# Lipid species in human blood plasma from omnivorous adults at baseline

Plasma came from healthy omnivorous adults before they started a controlled omnivore diet in a feeding study of diet and the gut microbiome. Lipids were extracted with isopropanol and measured by C8 reversed-phase LC-MS in positive ion mode. Each species is named by headgroup plus total acyl carbons and double bonds.

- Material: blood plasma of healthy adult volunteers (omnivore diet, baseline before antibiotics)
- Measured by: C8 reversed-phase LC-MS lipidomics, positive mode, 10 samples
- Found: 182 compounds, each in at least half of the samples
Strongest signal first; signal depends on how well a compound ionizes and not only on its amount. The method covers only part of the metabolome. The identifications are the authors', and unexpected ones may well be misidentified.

{"Rank": 1, "Compound": "PC 34:2"}
{"Rank": 2, "Compound": "PC 36:2"}
{"Rank": 3, "Compound": "PC 36:4"}
{"Rank": 4, "Compound": "PC 34:1"}
{"Rank": 5, "Compound": "TG 54:3"}
{"Rank": 6, "Compound": "PC 38:4"}
{"Rank": 7, "Compound": "SM 18:1;O2/16:1"}
{"Rank": 8, "Compound": "PC 38:6"}
{"Rank": 9, "Compound": "SM 18:1;O2/16:0"}
{"Rank": 10, "Compound": "SM 18:1;O2/14:0"}
{"Rank": 11, "Compound": "TG 54:7"}
{"Rank": 12, "Compound": "PC 38:3"}
{"Rank": 13, "Compound": "TG 52:3"}
{"Rank": 14, "Compound": "TG 52:4"}
{"Rank": 15, "Compound": "CE 18:2"}
{"Rank": 16, "Compound": "SM 18:1;O2/24:1"}
{"Rank": 17, "Compound": "PC 36:1"}
{"Rank": 18, "Compound": "TG 52:2"}
{"Rank": 19, "Compound": "LPC 16:0"}
{"Rank": 20, "Compound": "TG 54:4"}
{"Rank": 21, "Compound": "PC 40:6"}
{"Rank": 22, "Compound": "TG 50:3"}
{"Rank": 23, "Compound": "PC 34:3"}
{"Rank": 24, "Compound": "SM 18:1;O2/22:0"}
{"Rank": 25, "Compound": "TG 52:5"}
{"Rank": 26, "Compound": "TG 54:6"}
{"Rank": 27, "Compound": "CE 20:4"}
{"Rank": 28, "Compound": "TG 54:5"}
{"Rank": 29, "Compound": "CE 18:1"}
{"Rank": 30, "Compound": "LPC 18:2"}
{"Rank": 31, "Compound": "PC 32:1"}
{"Rank": 32, "Compound": "SM 18:1;O2/24:0"}
{"Rank": 33, "Compound": "SM 18:1;O2/22:1"}
{"Rank": 34, "Compound": "PC 32:0"}
{"Rank": 35, "Compound": "PC 40:9"}
{"Rank": 36, "Compound": "TG 54:2"}
{"Rank": 37, "Compound": "PC P-36:3 or PC O-36:4"}
{"Rank": 38, "Compound": "TG 50:1"}
{"Rank": 39, "Compound": "PE 38:2"}
{"Rank": 40, "Compound": "TG 50:4"}
{"Rank": 41, "Compound": "PC P-36:4 or PC O-36:5"}
{"Rank": 42, "Compound": "SM 18:1;O2/18:0"}
{"Rank": 43, "Compound": "TG 50:2"}
{"Rank": 44, "Compound": "TG 52:1"}
{"Rank": 45, "Compound": "LPC 18:0"}
{"Rank": 46, "Compound": "TG 48:2"}
{"Rank": 47, "Compound": "SM 18:1;O2/20:0"}
{"Rank": 48, "Compound": "PC P-34:2 or PC O-34:3"}
{"Rank": 49, "Compound": "LPC 20:3"}
{"Rank": 50, "Compound": "CE 18:3"}
{"Rank": 51, "Compound": "PC P-38:3 or PC O-38:4"}
{"Rank": 52, "Compound": "TG 48:3"}
{"Rank": 53, "Compound": "LPC 18:1"}
{"Rank": 54, "Compound": "CE 16:0"}
{"Rank": 55, "Compound": "PC 32:2"}
{"Rank": 56, "Compound": "TG 56:8"}
{"Rank": 57, "Compound": "TG 52:6"}
{"Rank": 58, "Compound": "PC P-34:0 or PC O-34:1"}
{"Rank": 59, "Compound": "TG 56:7"}
{"Rank": 60, "Compound": "CE 20:5"}
{"Rank": 61, "Compound": "PC 38:2"}
{"Rank": 62, "Compound": "SM 18:1;O2/18:1"}
{"Rank": 63, "Compound": "PC P-38:5 or PC O-38:6"}
{"Rank": 64, "Compound": "TG 56:6"}
{"Rank": 65, "Compound": "TG 48:1"}
{"Rank": 66, "Compound": "CE 22:6"}
{"Rank": 67, "Compound": "TG 56:4"}
{"Rank": 68, "Compound": "TG 50:5"}
{"Rank": 69, "Compound": "TG 56:5"}
{"Rank": 70, "Compound": "TG 46:2"}
{"Rank": 71, "Compound": "TG 53:2"}
{"Rank": 72, "Compound": "PC 30:0"}
{"Rank": 73, "Compound": "CE 20:3"}
{"Rank": 74, "Compound": "TG 46:1"}
{"Rank": 75, "Compound": "DG 36:3"}
{"Rank": 76, "Compound": "PC P-34:1 or PC O-34:2"}
{"Rank": 77, "Compound": "PC P-36:1 or PC O-36:2"}
{"Rank": 78, "Compound": "PC 34:0"}
{"Rank": 79, "Compound": "TG 56:3"}
{"Rank": 80, "Compound": "CE 16:1"}
{"Rank": 81, "Compound": "TG 48:4"}
{"Rank": 82, "Compound": "DG 36:2"}
{"Rank": 83, "Compound": "LPE 20:0"}
{"Rank": 84, "Compound": "PC P-36:2 or PC O-36:3"}
{"Rank": 85, "Compound": "LPC 20:4"}
{"Rank": 86, "Compound": "TG 54:1"}
{"Rank": 87, "Compound": "PC 36:0"}
{"Rank": 88, "Compound": "TG 54:8"}
{"Rank": 89, "Compound": "PE P-38:4 or PE O-38:5"}
{"Rank": 90, "Compound": "CE 18:0"}
{"Rank": 91, "Compound": "PC 34:4"}
{"Rank": 92, "Compound": "PE P-38:5 or PE O-38:6"}
{"Rank": 93, "Compound": "TG 51:2"}
{"Rank": 94, "Compound": "TG 56:9"}
{"Rank": 95, "Compound": "TG 50:0"}
{"Rank": 96, "Compound": "PE 38:4"}
{"Rank": 97, "Compound": "TG 51:3"}
{"Rank": 98, "Compound": "TG 58:7"}
{"Rank": 99, "Compound": "PC P-40:6 or PC O-40:7"}
{"Rank": 100, "Compound": "TG 58:10"}
{"Rank": 101, "Compound": "TG 46:3"}
{"Rank": 102, "Compound": "TG 56:2"}
{"Rank": 103, "Compound": "TG 53:3"}
{"Rank": 104, "Compound": "PC P-38:6 or PC O-38:7"}
{"Rank": 105, "Compound": "MG 18:0"}
{"Rank": 106, "Compound": "PE P-36:4 or PE O-36:5"}
{"Rank": 107, "Compound": "PE 36:2"}
{"Rank": 108, "Compound": "DG 34:1"}
{"Rank": 109, "Compound": "TG 52:7"}
{"Rank": 110, "Compound": "TG 44:1"}
{"Rank": 111, "Compound": "TG 48:0"}
{"Rank": 112, "Compound": "LPC 16:1"}
{"Rank": 113, "Compound": "TG 58:9"}
{"Rank": 114, "Compound": "TG 54:10"}
{"Rank": 115, "Compound": "TG 51:1"}
{"Rank": 116, "Compound": "PI 38:4"}
{"Rank": 117, "Compound": "LPC 20:5"}
{"Rank": 118, "Compound": "TG 50:6"}
{"Rank": 119, "Compound": "PE P-38:6 or PE O-38:7"}
{"Rank": 120, "Compound": "TG 49:2"}
{"Rank": 121, "Compound": "Cer 18:1;O2/24:0"}
{"Rank": 122, "Compound": "TG 58:6"}
{"Rank": 123, "Compound": "PE P-36:2 or PE O-36:3"}
{"Rank": 124, "Compound": "TG 49:3"}
{"Rank": 125, "Compound": "TG 44:2"}
{"Rank": 126, "Compound": "PE 34:0"}
{"Rank": 127, "Compound": "DG 36:4"}
{"Rank": 128, "Compound": "TG 52:0"}
{"Rank": 129, "Compound": "PE P-40:6 or PE O-40:7"}
{"Rank": 130, "Compound": "PE 36:0"}
{"Rank": 131, "Compound": "TG 48:5"}
{"Rank": 132, "Compound": "PE 38:5"}
{"Rank": 133, "Compound": "LPC 14:0"}
{"Rank": 134, "Compound": "DG 34:2"}
{"Rank": 135, "Compound": "PC 40:10"}
{"Rank": 136, "Compound": "PE 38:6"}
{"Rank": 137, "Compound": "CE 14:0"}
{"Rank": 138, "Compound": "PC 34:2;O"}
{"Rank": 139, "Compound": "TG 58:11"}
{"Rank": 140, "Compound": "LPC 22:6"}
{"Rank": 141, "Compound": "PS P-36:0 or PS O-36:1"}
{"Rank": 142, "Compound": "PC 30:1"}
{"Rank": 143, "Compound": "PC P-36:0 or PC O-36:1"}
{"Rank": 144, "Compound": "TG 55:3"}
{"Rank": 145, "Compound": "PE 36:4"}
{"Rank": 146, "Compound": "PE 36:3"}
{"Rank": 147, "Compound": "TG 56:10"}
{"Rank": 148, "Compound": "PE P-34:2 or PE O-34:3"}
{"Rank": 149, "Compound": "PE P-36:3 or PE O-36:4"}
{"Rank": 150, "Compound": "PE 34:2"}
{"Rank": 151, "Compound": "DG 38:5"}
{"Rank": 152, "Compound": "TG 55:2"}
{"Rank": 153, "Compound": "LPE 18:2"}
{"Rank": 154, "Compound": "DG 36:1"}
{"Rank": 155, "Compound": "PS 34:0"}
{"Rank": 156, "Compound": "TG 56:1"}
{"Rank": 157, "Compound": "PE P-38:2 or PE O-38:3"}
{"Rank": 158, "Compound": "Cer 18:1;O2/22:0"}
{"Rank": 159, "Compound": "DG 36:0"}
{"Rank": 160, "Compound": "Cer 18:1;O2/24:1"}
{"Rank": 161, "Compound": "PS 40:6"}
{"Rank": 162, "Compound": "PE 36:1"}
{"Rank": 163, "Compound": "CE 22:5"}
{"Rank": 164, "Compound": "DG 34:3"}
{"Rank": 165, "Compound": "PE P-34:1 or PE O-34:2"}
{"Rank": 166, "Compound": "LPE 20:4"}
{"Rank": 167, "Compound": "TG 51:0"}
{"Rank": 168, "Compound": "DG 34:0"}
{"Rank": 169, "Compound": "PE P-36:1 or PE O-36:2"}
{"Rank": 170, "Compound": "LPE 18:1"}
{"Rank": 171, "Compound": "PC 36:4;O"}
{"Rank": 172, "Compound": "LPE 18:0"}
{"Rank": 173, "Compound": "LPE 22:6"}
{"Rank": 174, "Compound": "LPE 16:0"}
{"Rank": 175, "Compound": "DG 38:4"}
{"Rank": 176, "Compound": "PI 34:0"}
{"Rank": 177, "Compound": "PI 34:2"}
{"Rank": 178, "Compound": "PI 36:4"}
{"Rank": 179, "Compound": "Cer 18:1;O2/16:0"}
{"Rank": 180, "Compound": "LPE 22:0"}
{"Rank": 181, "Compound": "MG 14:1"}
{"Rank": 182, "Compound": "MG 16:1"}

Phosphatidylcholines rank highest, led by PC 34:2, followed by triglycerides, sphingomyelins and cholesteryl esters. Ionisation efficiency differs between lipid classes, so this ranking does not reflect true abundance; cholesteryl esters, a major plasma lipid by mass, rank low here. Linoleate-containing species such as PC 34:2, PC 36:2 and CE 18:2 are prominent, in line with the dominance of linoleic acid in plasma lipids.